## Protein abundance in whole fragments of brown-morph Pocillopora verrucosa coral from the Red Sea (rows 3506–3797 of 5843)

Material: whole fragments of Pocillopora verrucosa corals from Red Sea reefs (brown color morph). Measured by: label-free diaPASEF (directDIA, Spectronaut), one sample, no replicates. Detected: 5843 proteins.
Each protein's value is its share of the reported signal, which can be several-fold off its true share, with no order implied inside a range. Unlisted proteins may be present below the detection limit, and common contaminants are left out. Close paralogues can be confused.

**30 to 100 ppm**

| id | name |
| --- | --- |
| Pver_g10100.t1 | Tolloid-like protein 1 (EC 3.4.24.-) (Chicken tolloid-like protein 1) (Metalloprotease colloid) |
| Pver_g10119.t1 | Serine/threonine-protein kinase/receptor |
| Pver_g10221.t1 | Homeotic protein female sterile (Fragile-chorion membrane protein) |
| Pver_g10271.t1 | Low-density lipoprotein receptor-related protein 6 (LRP-6) |
| Pver_g10282.t1 | Galaxin |
| Pver_g1031.t1 | Bifunctional 3'-phosphoadenosine 5'-phosphosulfate synthase (PAPS synthase) (PAPSS) (Sulfurylase kinase) (SK) |
| Pver_g1036.t1 | Endonuclease_NS domain-containing protein |
| Pver_g10452.t1 | Retinoid-inducible serine carboxypeptidase (EC 3.4.16.-) (Serine carboxypeptidase 1) |
| Pver_g10488.t1 | GTP-binding protein yptV2 |
| Pver_g10508.t1 | Choline dehydrogenase, mitochondrial (CDH) (CHD) (EC 1.1.99.1) |
| Pver_g1069.t1 |  |
| Pver_g1083.t2 |  |
| Pver_g10874.t1 | Uncharacterized protein |
| Pver_g11207.t1 | RNA-binding protein 1 |
| Pver_g11232.t1 | Putative GTP-binding protein 6 (Pseudoautosomal GTP-binding protein-like) |
| Pver_g11258.t1 | Ubiquitin-conjugating enzyme E2 J1 (EC 2.3.2.23) (E2 ubiquitin-conjugating enzyme J1) (Non-canonical ubiquitin-conjugating enzyme 1) (NCUBE-1) |
| Pver_g11411.t1 | Ras-related protein Rab-18 |
| Pver_g11456.t1 | Protein cordon-bleu |
| Pver_g11567.t1 | Aminopeptidase NAALADL1 (EC 3.4.11.-) (N-acetylated-alpha-linked acidic dipeptidase-like protein) (NAALADase L) |
| Pver_g11568.t1 |  |
| Pver_g11582.t1 | 2,3-bisphosphoglycerate-independent phosphoglycerate mutase (iPGM) (EC 5.4.2.12) (Cofactor-independent phosphoglycerate mutase homolog) |
| Pver_g11596.t1 | Universal stress protein MJ0577 (USP MJ0577) |
| Pver_g11729.t1 | E3 ubiquitin-protein ligase MIB2 (EC 2.3.2.27) (Mind bomb homolog 2) (RING-type E3 ubiquitin transferase MIB2) |
| Pver_g11751.t1 | Succinate dehydrogenase assembly factor 2, mitochondrial (SDH assembly factor 2) (SDHAF2) |
| Pver_g11767.t1 | RRP15-like protein (Ribosomal RNA-processing protein 15) |
| Pver_g11950.t1 | Anoctamin-3 (Transmembrane protein 16C) |
| Pver_g12022.t1 | Creatinase (EC 3.5.3.3) (Creatine amidinohydrolase) |
| Pver_g12116.t1 |  |
| Pver_g12133.t1 | Glycerol-3-phosphate dehydrogenase |
| Pver_g12206.t1 | Tripeptidyl-peptidase 1 (TPP-1) (EC 3.4.14.9) (Tripeptidyl aminopeptidase) (Tripeptidyl-peptidase I) (TPP-I) |
| Pver_g1224.t1 | Uncharacterized protein |
| Pver_g12257.t1_g12259.t1 | Uncharacterized protein |
| Pver_g12312.t1 | Putative tyrosinase-like protein tyr-3 |
| Pver_g12339.t1 | Protein phosphatase 1 regulatory inhibitor subunit 16B (CAAX box protein TIMAP) (TGF-beta-inhibited membrane-associated protein) (bTIMAP) |
| Pver_g12394.t1 |  |
| Pver_g12397.t1 | Ras-related protein Rab-27A (EC 3.6.5.2) |
| Pver_g12695.t1 |  |
| Pver_g12757.t2 | Ribose-5-phosphate isomerase (EC 5.3.1.6) (Phosphoriboisomerase) |
| Pver_g12812.t1 | Translationally-controlled tumor protein homolog (TCTP) |
| Pver_g12819.t1 | Probable D-lactate dehydrogenase, mitochondrial (DLD) (Lactate dehydrogenase D) (EC 1.1.2.4) |
| Pver_g12888.t1 | Neural cell adhesion molecule 1 |
| Pver_g12889.t2 | Proto-oncogene tyrosine-protein kinase receptor Ret (EC 2.7.10.1) (Cadherin family member 12) (Proto-oncogene c-Ret) |
| Pver_g12901.t1 |  |
| Pver_g12913.t1 | FH1/FH2 domain-containing protein 3 (Formin homolog overexpressed in spleen 2) (mFHOS2) |
| Pver_g12977.t1 | MARVEL domain-containing protein |
| Pver_g13025.t1 | Uncharacterized protein |
| Pver_g13064.t1 | Uncharacterized protein |
| Pver_g13130.t1 | Ras-related protein RABA1d (AtRABA1d) (Ras-related protein Rab11B) (AtRab11B) (Ras-related protein SGBP) (AthSGBP) |
| Pver_g13149.t1 | 5'-nucleotidase domain-containing protein 2 (EC 3.1.3.-) |
| Pver_g13174.t1 | Uncharacterized protein |
| Pver_g1323.t1 | Carbonic anhydrase 2 (EC 4.2.1.1) (Carbonate dehydratase II) (Carbonic anhydrase II) (CA-II) |
| Pver_g13348.t1 | Myomegalin (Phosphodiesterase 4D-interacting protein) |
| Pver_g13441.t1 | Protein NDRG3 (N-myc downstream-regulated gene 3 protein) |
| Pver_g13570.t1 | Acyloxyacyl hydrolase (EC 3.1.1.77) |
| Pver_g13594.t2 | Endothelin-converting enzyme 1 (ECE-1) (EC 3.4.24.71) |
| Pver_g13629.t1 |  |
| Pver_g13729.t1 | Sorting nexin-27 |
| Pver_g13790.t1 | Tyrosine-protein kinase Fer (EC 2.7.10.2) (Proto-oncogene c-Fer) (p94-Fer) |
| Pver_g13863.t1 | Integrator complex subunit 1 (Int1) |
| Pver_g14023.t1 | Charged multivesicular body protein 3 (Chromatin-modifying protein 3) (Vacuolar protein sorting-associated protein 24) |
| Pver_g14072.t1 | uncharacterized protein LOC106162480 |
| Pver_g14084.t1 | Putative sodium-coupled neutral amino acid transporter 10 (Solute carrier family 38 member 10) |
| Pver_g14188.t1 | Tyrosine-protein kinase ABL1 (EC 2.7.10.2) (Abelson murine leukemia viral oncogene homolog 1) (Abelson tyrosine-protein kinase 1) (Proto-oncogene c-Abl) (p150) |
| Pver_g14239.t1 | 4-hydroxyphenylpyruvate dioxygenase (EC 1.13.11.27) (4-hydroxyphenylpyruvic acid oxidase) (4HPPD) (HPD) (HPPDase) |
| Pver_g14256.t1 |  |
| Pver_g14257.t1 | Rhodanese domain-containing protein |
| Pver_g14620.t1 | Uncharacterized protein |
| Pver_g14624.t1 | Putative serine/threonine-protein kinase pats1 |
| Pver_g1466.t1 |  |
| Pver_g14674.t1 |  |
| Pver_g14678.t1 | Hemicentin-1 (Fibulin-6) (FIBL-6) |
| Pver_g14679.t1 | Lactadherin (MFGM) (Milk fat globule-EGF factor 8) (MFG-E8) (O-acetyl GD3 ganglioside synthase) (AGS) (SED1) |
| Pver_g1468.t2 | Calponin homology domain-containing protein DDB_G0272472 |
| Pver_g14706.t1 | Fibroblast growth factor receptor-like 1 |
| Pver_g14740.t1 | Methionine--tRNA ligase, cytoplasmic (EC 6.1.1.10) (Methionyl-tRNA synthetase) (MetRS) |
| Pver_g14776.t2 | Receptor-type tyrosine-protein phosphatase F (EC 3.1.3.48) (Leukocyte common antigen related) (LAR) |
| Pver_g15.t1 | Uncharacterized protein |
| Pver_g15150.t1 | Uncharacterized skeletal organic matrix protein 5 (Uncharacterized SOMP-5) |
| Pver_g1543.t1 | Tubulin-specific chaperone C (Tubulin-folding cofactor C) (CFC) |
| Pver_g15491.t1 | Uncharacterized skeletal organic matrix protein 8 (Uncharacterized SOMP-8) |
| Pver_g1551.t1 |  |
| Pver_g15581.t1 | CCHC-type domain-containing protein |
| Pver_g15665.t2 | Uncharacterized protein |
| Pver_g15734.t1 | Hemicentin-1 (Fibulin-6) (FIBL-6) |
| Pver_g15790.t1 | Protein disulfide-isomerase (PDI) (EC 5.3.4.1) (Cellular thyroid hormone-binding protein) (Prolyl 4-hydroxylase subunit beta) (p55) |
| Pver_g15815.t3 | Hemicentin-1 (Fibulin-6) (FIBL-6) |
| Pver_g15863.t1 | Peptidyl-tRNA hydrolase 2, mitochondrial (PTH 2) (EC 3.1.1.29) |
| Pver_g15991.t1 | Titin (EC 2.7.11.1) (Connectin) |
| Pver_g16015.t1 | RNA-binding protein 12 (RNA-binding motif protein 12) (SH3/WW domain anchor protein in the nucleus) (SWAN) |
| Pver_g16047.t1 | Cullin-4A (CUL-4A) |
| Pver_g1609.t1 | Transmembrane protein with metallophosphoesterase domain (EC 3.1.-.-) |
| Pver_g16275.t1 | Reticulon-4 (Neurite outgrowth inhibitor) (Nogo protein) |
| Pver_g16385.t2 | Vitrin |
| Pver_g16395.t1 | Enhancer of rudimentary homolog (Mer) |
| Pver_g16593.t2 |  |
| Pver_g1667.t1 |  |
| Pver_g16676.t1 | Arachidonate 5-lipoxygenase (5-LO) (5-lipoxygenase) (EC 1.13.11.34) |
| Pver_g16852.t1 | RNA polymerase II-associated protein 3 |
| Pver_g16858.t1 | Proto-oncogene tyrosine-protein kinase receptor Ret (EC 2.7.10.1) (Cadherin family member 12) (Proto-oncogene c-Ret) |
| Pver_g17049.t1 | Biogenesis of lysosome-related organelles complex 1 subunit 1 (BLOC-1 subunit 1) |
| Pver_g17194.t1 | NAD-dependent protein deacylase sirtuin-5, mitochondrial (EC 2.3.1.-) (Regulatory protein SIR2 homolog 5) (SIR2-like protein 5) |
| Pver_g17217.t1 | Lactadherin (MFGM) (Milk fat globule-EGF factor 8) (MFG-E8) (O-acetyl GD3 ganglioside synthase) (AGS) (SED1) |
| Pver_g1730.t1 | Coiled-coil domain-containing protein 9 |
| Pver_g17407.t2 | Endoplasmic reticulum lectin 1 (ER lectin) (Erlectin) |
| Pver_g1747.t1 | Uncharacterized protein C1orf87 homolog |
| Pver_g17506.t1 | UPF0602 protein C4orf47 homolog |
| Pver_g17565.t1 |  |
| Pver_g17572.t1 | Acidic mammalian chitinase (AMCase) (EC 3.2.1.14) (YNL) |
| Pver_g17674.t2 | Serine/threonine-protein phosphatase 4 catalytic subunit B (PP4C-B) (EC 3.1.3.16) |
| Pver_g17756.t1 |  |
| Pver_g17781.t1 | DENN domain-containing protein 5B (Rab6IP1-like protein) |
| Pver_g17828.t1 | Thioredoxin (Trx) (allergen Cop c 2) |
| Pver_g1807.t1 | Calmodulin, striated muscle |
| Pver_g18109.t1 | Hydroxyethylthiazole kinase (EC 2.7.1.50) (4-methyl-5-beta-hydroxyethylthiazole kinase) (TH kinase) (Thz kinase) |
| Pver_g18176.t1 | BTB/POZ domain-containing protein KCTD6 |
| Pver_g18245.t1 | Neuropilin-1 (A5 protein) |
| Pver_g18256.t1 |  |
| Pver_g18259.t1 | Protein APCDD1 (Adenomatosis polyposis coli down-regulated 1 protein homolog) (Protein primglo) (xPgo) |
| Pver_g18372.t1 | Coiled-coil domain-containing protein 50 (Protein Ymer) |
| Pver_g1861.t2 | PH-interacting protein (PHIP) (DDB1- and CUL4-associated factor 14) (IRS-1 PH domain-binding protein) (WD repeat-containing protein 11) |
| Pver_g18640.t1 | Quinone oxidoreductase 1 (EC 1.6.5.5) (NADPH:quinone reductase 1) (Zeta-crystallin homolog protein) |
| Pver_g18641.t1 | L-tyrosine decarboxylase |
| Pver_g18706.t2 | Zinc finger protein 608 (Renal carcinoma antigen NY-REN-36) |
| Pver_g18905.t1 | DNA-binding protein P3A2 |
| Pver_g19081.t1 | Cadherin EGF LAG seven-pass G-type receptor 2 (Flamingo homolog) |
| Pver_g1952.t2 | BRCA2-interacting transcriptional repressor EMSY |
| Pver_g20169.t1 | Hemicentin-2 |
| Pver_g2048.t2 | Chromatin-remodeling ATPase INO80 (dINO80) (EC 3.6.4.-) |
| Pver_g20512.t1 | Netrin receptor UNC5B (Protein unc-5 homolog 2) (Protein unc-5 homolog B) |
| Pver_g20804.t1 | Putative WD repeat-containing protein alr2800 |
| Pver_g20975.t1 | Reverse transcriptase domain-containing protein |
| Pver_g2121.t1 | Splicing factor 1 (Mammalian branch point-binding protein) (BBP) (mBBP) (Transcription factor ZFM1) (Zinc finger gene in MEN1 locus) (Zinc finger protein 162) |
| Pver_g2134.t1 | MIEAP domain-containing protein |
| Pver_g2269.t1 | Ubiquitin carboxyl-terminal hydrolase 42 (EC 3.4.19.12) (Deubiquitinating enzyme 42) (Ubiquitin thioesterase 42) (Ubiquitin-specific-processing protease 42) |
| Pver_g22741.t1 | Ornithine aminotransferase, mitochondrial (EC 2.6.1.13) (Ornithine delta-aminotransferase) (Ornithine--oxo-acid aminotransferase) |
| Pver_g22782.t2 | YTH domain-containing protein 1 (Splicing factor YT521) (YT521-B) |
| Pver_g22855.t1 | Selenoprotein F |
| Pver_g22903.t1 | Signal peptide, CUB and EGF-like domain-containing protein 3 |
| Pver_g22907.t1 | Regulator of nonsense transcripts 2 (Nonsense mRNA reducing factor 2) (Up-frameshift suppressor 2 homolog) (hUpf2) |
| Pver_g22949.t1 | Probable serine/threonine-protein kinase DDB_G0282895 (EC 2.7.11.1) |
| Pver_g22959.t1 | Deoxyuridine 5'-triphosphate nucleotidohydrolase, mitochondrial (dUTPase) (EC 3.6.1.23) (dUTP pyrophosphatase) |
| Pver_g23074.t1 | Uncharacterized protein |
| Pver_g23144.t1 | Putative RNA-binding protein Luc7-like 2 |
| Pver_g23155.t1 |  |
| Pver_g23210.t2 |  |
| Pver_g23293.t1 | Tyrosinase (EC 1.14.18.1) (Monophenol monooxygenase) |
| Pver_g23671.t1 | Tol-Pal system protein TolB |
| Pver_g23813.t1 | Hemicentin-1 (Fibulin-6) (FIBL-6) |
| Pver_g23967.t1 | Torsin-1A-interacting protein 1 (Lamina-associated polypeptide 1B) (LAP1B) |
| Pver_g24085.t1 |  |
| Pver_g24612.t2 | Contactin-associated protein-like 5 (Cell recognition molecule Caspr5) |
| Pver_g247.t1 | Histone acetyltransferase KAT8 (EC 2.3.1.48) (Lysine acetyltransferase 8) (MOZ, YBF2/SAS3, SAS2 and TIP60 protein 1) (MYST-1) |
| Pver_g254.t1 | Ras-related protein Rab-24 |
| Pver_g2550.t1 | 5'-3' exonuclease PLD3 (EC 3.1.16.1) (Choline phosphatase 3) (Phosphatidylcholine-hydrolyzing phospholipase D3) (Phospholipase D3) (PLD 3) |
| Pver_g2558.t1 | Retinol dehydrogenase 8 (EC 1.1.1.300) (Photoreceptor outer segment all-trans retinol dehydrogenase) (Short chain dehydrogenase/reductase family 28C member 2) |
| Pver_g25771.t2 | Counting factor 60 |
| Pver_g2589.t1 |  |
| Pver_g25909.t1 | E3 ubiquitin-protein ligase NEDD4-like (EC 2.3.2.26) (HECT-type E3 ubiquitin transferase NED4L) (NEDD4.2) (Nedd4-2) |
| Pver_g26017.t1.1.5de5cb6b |  |
| Pver_g26038.t1 |  |
| Pver_g26085.t1 | Cell division control protein 42 homolog (EC 3.6.5.2) (G25K GTP-binding protein) |
| Pver_g26112.t1 | Sperm-associated antigen 8 (Sperm membrane protein 1) (SMP-1) (Sperm membrane protein BS-84) |
| Pver_g26144.t1 | Protein bicaudal C |
| Pver_g26194.t2 |  |
| Pver_g26406.t1 | Sulfide:quinone oxidoreductase, mitochondrial (SQOR) (EC 1.8.5.-) (Sulfide dehydrogenase-like) (Sulfide quinone oxidoreductase) |
| Pver_g2644.t1 | Werner syndrome ATP-dependent helicase (EC 3.6.4.12) (DNA helicase, RecQ-like type 3) (RecQ3) (Exonuclease WRN) (EC 3.1.-.-) (RecQ protein-like 2) |
| Pver_g26765.t1 | Uncharacterized protein |
| Pver_g2704.t2 | Golgin subfamily A member 2 (130 kDa cis-Golgi matrix protein) (GM130) (GM130 autoantigen) (Golgin-95) |
| Pver_g2734.t1 | Perilipin related protein |
| Pver_g2912.t2 | Protein prenyltransferase alpha subunit repeat-containing protein 1 |
| Pver_g2925.t1 |  |
| Pver_g3036.t1 | Thioredoxin reductase 2, mitochondrial (EC 1.8.1.9) (Thioredoxin reductase TR3) |
| Pver_g3266.t1 |  |
| Pver_g3290.t1 | Toll-like receptor 2 (CD antigen CD282) |
| Pver_g3313.t1 | Glutathione S-transferase Mu 2 (EC 2.5.1.18) (GST class-mu 2) (GSTM2-2) |
| Pver_g3332.t1 | Uncharacterized oxidoreductase YhhX (EC 1.-.-.-) |
| Pver_g3378.t1 | Sorbitol dehydrogenase (SDH) (EC 1.1.1.-) (L-iditol 2-dehydrogenase) (EC 1.1.1.14) (Polyol dehydrogenase) (Xylitol dehydrogenase) (XDH) (EC 1.1.1.9) |
| Pver_g3496.t1 | Neuronal calcium sensor 1 (NCS-1) (Frequenin homolog) (Frequenin-like protein) (Frequenin-like ubiquitous protein) |
| Pver_g352.t1 | Secreted protein RBT4 (PRY family protein 4) (Repressed by TUP1 protein 4) |
| Pver_g3525.t1 | Transcription initiation factor IIA subunit 1 (General transcription factor IIA subunit 1) (dTFIIA-L) |
| Pver_g3584.t1 | Ribose-phosphate pyrophosphokinase 3, chloroplastic (EC 2.7.6.1) (Phosphoribosyl pyrophosphate synthase 3) |
| Pver_g3657.t1 | Dickkopf-related protein 3 (Dickkopf-3) (Dkk-3) (Lens fiber protein CLFEST4) |
| Pver_g3713.t1 | Uncharacterized protein |
| Pver_g3726.t1 | UPF0160 protein MYG1, mitochondrial |
| Pver_g3809.t1 | V-type proton ATPase subunit H (V-ATPase subunit H) (V-ATPase 50/57 kDa subunits) (Vacuolar proton pump subunit H) (Vacuolar proton pump subunit SFD) |
| Pver_g4016.t1 | Arachidonate 5-lipoxygenase (5-LO) (5-lipoxygenase) (EC 1.13.11.34) |
| Pver_g4087.t1 | Protein mono-ADP-ribosyltransferase PARP15 (EC 2.4.2.-) (ADP-ribosyltransferase diphtheria toxin-like 7) (ARTD7) (B-aggressive lymphoma protein 3) (Poly |
| Pver_g4130.t1 | DBH-like monooxygenase protein 1 (EC 1.14.17.-) (DBH-related protein) (Monooxygenase X) |
| Pver_g4236.t1 | Tetratricopeptide repeat protein 7B (TPR repeat protein 7B) |
| Pver_g4282.t1 | FAD-linked oxidoreductase DDB_G0289697 (EC 1.-.-.-) |
| Pver_g4411.t1 | Oncoprotein-induced transcript 3 protein |
| Pver_g4453.t1 | Early growth response protein 1 (EGR-1) |
| Pver_g450.t1 | Carboxypeptidase Q (EC 3.4.17.-) (Plasma glutamate carboxypeptidase) |
| Pver_g4552.t1 | Calumenin |
| Pver_g4586.t1 | Prostaglandin E synthase 2 (EC 5.3.99.3) (Membrane-associated prostaglandin E synthase-2) (mPGE synthase-2) (Microsomal prostaglandin E synthase 2) (mPGES-2) |
| Pver_g4715.t1 | Spectrin beta chain, non-erythrocytic 2 (Beta-III spectrin) (Spinocerebellar ataxia 5 protein) |
| Pver_g4742.t1 |  |
| Pver_g4779.t1 |  |
| Pver_g4817.t1 | Leucine-rich repeat protein SHOC-2 (Protein soc-2 homolog) (Protein sur-8 homolog) |
| Pver_g4826.t1 | Myeloid differentiation primary response protein MyD88 |
| Pver_g4843.t1.1.5de5c9d2 |  |
| Pver_g4936.t2 | Tetraspanin-7 (Tspan-7) (Cell surface glycoprotein A15) (PE31) (TALLA homolog) (Transmembrane 4 superfamily member 2) (CD antigen CD231) |
| Pver_g5049.t1 | Calmodulin (CaM) |
| Pver_g5073.t1 | Mannose-1-phosphate guanyltransferase alpha-A (EC 2.7.7.13) (GDP-mannose pyrophosphorylase A-A) (GTP-mannose-1-phosphate guanylyltransferase subunit alpha-A) |
| Pver_g5134.t2 | Copper chaperone for superoxide dismutase (Superoxide dismutase copper chaperone) |
| Pver_g5151.t1 | Myosin-2 (Myosin heavy chain 2) (Myosin heavy chain 2a) (MyHC-2a) (Myosin heavy chain, skeletal muscle, adult 2) |
| Pver_g5188.t2 | Purine nucleoside phosphorylase (PNP) (EC 2.4.2.1) (Inosine phosphorylase) (Inosine-guanosine phosphorylase) |
| Pver_g5216.t1 | Acidic skeletal organic matrix protein (Acidic SOMP) |
| Pver_g5267.t1 | Sec1 family domain-containing protein 1 (SLY1 homolog) (Sly1p) (Syntaxin-binding protein 1-like 2) |
| Pver_g5368.t1 | 4-hydroxybutyrate coenzyme A transferase (EC 2.8.3.-) |
| Pver_g5387.t1 | Disheveled-associated activator of morphogenesis 2 |
| Pver_g567.t1 | Mitochondrial import inner membrane translocase subunit TIM44 |
| Pver_g5684.t1 | Serine protease hepsin (EC 3.4.21.106) |
| Pver_g5702.t1 | Inosine-uridine preferring nucleoside hydrolase (IU-NH) (IU-nucleoside hydrolase) (EC 3.2.2.2) (EC 3.2.2.3) (Non-specific nucleoside hydrolase) |
| Pver_g5772.t1 |  |
| Pver_g5825.t1 | Uncharacterized protein |
| Pver_g5982.t1 | Nck-associated protein 1 homolog |
| Pver_g6004.t2 | UDP-glucuronosyltransferase 2B9 (UDPGT 2B9) (EC 2.4.1.17) |
| Pver_g6016.t1 | Structural maintenance of chromosomes flexible hinge domain-containing protein 1 (SMC hinge domain-containing protein 1) (EC 3.6.1.-) |
| Pver_g6031.t1 |  |
| Pver_g6053.t1 | Coagulation factor VIII (Procoagulant component) |
| Pver_g6205.t1 | 2-methoxy-6-polyprenyl-1,4-benzoquinol methylase, mitochondrial (EC 2.1.1.201) (Ubiquinone biosynthesis methyltransferase COQ5) |
| Pver_g6295.t1 | UBX domain-containing protein 7 |
| Pver_g6390.t1 | Uncharacterized protein |
| Pver_g6443.t1 | Hemicentin-1 (Fibulin-6) (FIBL-6) |
| Pver_g6460.t1 | Pancreatic secretory granule membrane major glycoprotein GP2 (Pancreatic zymogen granule membrane protein GP-2) |
| Pver_g6496.t1 | Fibronectin type 3 and ankyrin repeat domains protein 1 |
| Pver_g6663.t1 | Neuroligin-3 (Gliotactin homolog) |
| Pver_g6693.t1 | Chromodomain-helicase-DNA-binding protein 7 (CHD-7) (EC 3.6.4.12) (ATP-dependent helicase CHD7) |
| Pver_g6707.t1 | Retinoblastoma-like protein 1 (107 kDa retinoblastoma-associated protein) (p107) (pRb1) |
| Pver_g6738.t2 | Selenocysteine-specific elongation factor (Elongation factor sec) (Eukaryotic elongation factor, selenocysteine-tRNA-specific) (mSelB) |
| Pver_g674.t1 | Uncharacterized protein |
| Pver_g6763.t1 | Glutaredoxin |
| Pver_g6893.t1 | Patched domain-containing protein 3 (RND-type protein RNDEu-3) |
| Pver_g6948.t1 | Kelch repeat-containing protein 3 |
| Pver_g6949.t1 | Zinc finger FYVE domain-containing protein 16 (Endofin) (Endosome-associated FYVE domain protein) |
| Pver_g6954.t1 |  |
| Pver_g6992.t1 | Tetraspanin-33 (Tspan-33) (Penumbra) (mPen) (Proerythroblast new membrane) |
| Pver_g702.t1 | Retinol dehydrogenase 14 (EC 1.1.1.300) |
| Pver_g7032.t1 | Frizzled-10 (Fz-10) (cFz-10) |
| Pver_g7075.t1 | Ankyrin repeat domain-containing protein 26 |
| Pver_g7077.t1 | Saccharopine dehydrogenase-like oxidoreductase (EC 1.-.-.-) |
| Pver_g7135.t1 | Uncharacterized skeletal organic matrix protein 5 (Uncharacterized SOMP-5) |
| Pver_g7163.t1 | Uncharacterized protein |
| Pver_g7223.t1 | V-type proton ATPase subunit d 1 (V-ATPase subunit d 1) (Vacuolar proton pump subunit d 1) |
| Pver_g727.t1 | Poly(U)-specific endoribonuclease-B (EC 3.1.-.-) (Protein endoU-B) (Uridylate-specific endoribonuclease-B) |
| Pver_g7287.t1 | Uncharacterized protein |
| Pver_g7329.t1 | Xylosyltransferase oxt (EC 2.4.2.26) (Peptide O-xylosyltransferase) |
| Pver_g7339.t1 |  |
| Pver_g7343.t1 | Ribose-phosphate pyrophosphokinase 1 (EC 2.7.6.1) (Phosphoribosyl pyrophosphate synthase I) (PRS-I) |
| Pver_g7450.t2 | SID1 transmembrane family member 2 |
| Pver_g7489.t1 | Tudor domain-containing protein 1 |
| Pver_g7651.t1 | SAM domain-containing protein |
| Pver_g7654.t2 | Formin-2 |
| Pver_g8101.t1 | Proline dehydrogenase 1, mitochondrial (EC 1.5.5.2) (Proline oxidase) (Proline oxidase 2) (p53-induced gene 6 protein) |
| Pver_g8111.t1 | 39S ribosomal protein L12, mitochondrial (L12mt) (MRP-L12) |
| Pver_g8122.t1.1.5de5ca2e |  |
| Pver_g8124.t1 | Unconventional myosin-XV (Unconventional myosin-15) |
| Pver_g8178.t1 | Polyadenylate-binding protein-interacting protein 1 (PABP-interacting protein 1) (PAIP-1) (Poly(A)-binding protein-interacting protein 1) |
| Pver_g820.t1 | Exosome RNA helicase MTR4 (EC 3.6.4.13) (ATP-dependent helicase SKIV2L2) (Superkiller viralicidic activity 2-like 2) (TRAMP-like complex helicase) |
| Pver_g8215.t1 | EF-hand calcium-binding domain-containing protein 6 (DJ-1-binding protein) (DJBP) |
| Pver_g8303.t1 | Phosphatidylethanolamine-binding protein homolog F40A3.3 |
| Pver_g8306.t2 | Retinol dehydrogenase 16 (EC 1.1.1.105) (EC 1.1.1.209) (EC 1.1.1.315) (EC 1.1.1.53) (Cis-retinol androgen dehydrogenase 1) |
| Pver_g8334.t1 | Conserved oligomeric Golgi complex subunit 8 (COG complex subunit 8) (Component of oligomeric Golgi complex 8) |
| Pver_g8359.t1 | Ribosome-recycling factor (RRF) (Ribosome-releasing factor) |
| Pver_g8470.t1 | Glycerophosphodiester phosphodiesterase 1 (EC 3.1.4.-) (EC 3.1.4.44) (Membrane-interacting protein of RGS16) |
| Pver_g8503.t1 | Glutamine--tRNA ligase (EC 6.1.1.18) (Glutaminyl-tRNA synthetase) (GlnRS) |
| Pver_g8564.t2 | Tyrosine-protein kinase transmembrane receptor Ror (dRor) (EC 2.7.10.1) |
| Pver_g8575.t1 | Serine/threonine-protein kinase TAO3 (EC 2.7.11.1) (Kinase from chicken) (Thousand and one amino acid protein 3) |
| Pver_g8736.t1 | Ankyrin repeat and KH domain-containing protein mask (Multiple ankyrin repeat single KH domain-containing protein) |
| Pver_g8851.t1 | Glutathione hydrolase-like YwrD proenzyme (EC 2.3.2.2) (Putative gamma-glutamyltransferase YwrD) (EC 3.4.19.13) |
| Pver_g8972.t1 |  |
| Pver_g9000.t1 | C-factor (C signal) |
| Pver_g9002.t1 | Uncharacterized protein |
| Pver_g9028.t1 |  |
| Pver_g9139.t1 | Cadherin EGF LAG seven-pass G-type receptor 2 |
| Pver_g9160.t1 | Contactin-associated protein 1 (Caspr) (Caspr1) (MHDNIV) (NCP1) (Neurexin IV) (Neurexin-4) (Paranodin) |
| Pver_g9181.t1 |  |
| Pver_g9359.t1 | Agmatinase, mitochondrial (EC 3.5.3.11) (Agmatine ureohydrolase) (AUH) |
| Pver_g9398.t1 | 30S ribosomal protein S11 |
| Pver_g9445.t1 | Cadherin-related tumor suppressor (Protein fat) |
| Pver_g9477.t1 | Transcription initiation factor TFIID subunit 10 (STAF28) (Transcription initiation factor TFIID 30 kDa subunit) (TAF(II)30) (TAFII-30) (TAFII30) |
| Pver_g9529.t1 |  |
| Pver_g9579.t1 | Long-chain-fatty-acid--CoA ligase 4 (EC 6.2.1.3) (Arachidonate--CoA ligase) (EC 6.2.1.15) (Long-chain acyl-CoA synthetase 4) (LACS 4) |
| Pver_g9695.t1 | COMM domain-containing protein 8 |
| Pver_g9720.t1 | Proprotein convertase subtilisin/kexin type 5 (EC 3.4.21.-) (Proprotein convertase PC6-like) (aPC6) |
| Pver_g9828.t1 | Ubiquitin-protein ligase E3A (EC 2.3.2.26) (HECT-type ubiquitin transferase E3A) (Oncogenic protein-associated protein E6-AP) |
| Pver_g9974.t1 | Poly(A) RNA polymerase GLD2-B (xGLD-2) (EC 2.7.7.19) (PAP-associated domain-containing protein 4-B) |
| Pver_g9996.t1 | Transmembrane protein 43 (Protein LUMA) |
| Pver_novel_model_155_5de57afd | FERM, ARHGEF and pleckstrin domain-containing protein 1 (FERM, RhoGEF and pleckstrin domain-containing protein 1) |
| Pver_novel_model_606_5de57afd | Acyl-coenzyme A oxidase 3, peroxisomal (AOX 3) (Acyl-CoA oxidase 3) (EC 1.3.3.6) (Medium-chain acyl-CoA oxidase) (AtCX3) |
| Pver_split_gene_g7649-g7649.t1-m298 | Uncharacterized protein |